Merozoite TRAP-like protein (PF3D7_1028700), Plasmodium falciparum

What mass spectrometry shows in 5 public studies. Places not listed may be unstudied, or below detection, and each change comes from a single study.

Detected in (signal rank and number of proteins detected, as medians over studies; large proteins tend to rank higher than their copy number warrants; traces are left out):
- stage V gametocytes  rank 370 of 2300 (1 study)
- cultured cells (Plasmodium falciparum with Homo sapiens)  rank 890 of 2500 (1 study)
- gametocytes  rank 1400 of 4300 (1 study)
- cultured cells  rank 2400 of 3800 (2 studies, 2200 to 2500)

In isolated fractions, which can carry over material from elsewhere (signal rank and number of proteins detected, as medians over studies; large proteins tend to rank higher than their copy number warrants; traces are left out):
- gametocytes, 45-60% sucrose fraction  rank 190 of 1700 (1 study)
- gametocytes, 35-45% sucrose fraction  rank 200 of 1700 (1 study)
- gametocytes, 25-35% sucrose fraction  rank 190 of 1600 (1 study)

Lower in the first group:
- GID2 knockout vs wild type — Plasmodium falciparum parasites in cultured human red blood cells, whole cell lysate — 1.5x (n=5)